**Glycine max Acyl-[acyl-carrier-protein] desaturase (SAD2)**

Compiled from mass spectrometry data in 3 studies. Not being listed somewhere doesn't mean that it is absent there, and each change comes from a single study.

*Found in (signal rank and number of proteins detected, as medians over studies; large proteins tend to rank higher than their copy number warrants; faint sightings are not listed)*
tofu | #410 of 1300 (1 study)
miso (microbial community with Glycine max) | #580 of 1200 (1 study)
alternative protein food | #1500 of 4300 (1 study)
seed | #2100 of 3500 (1 study)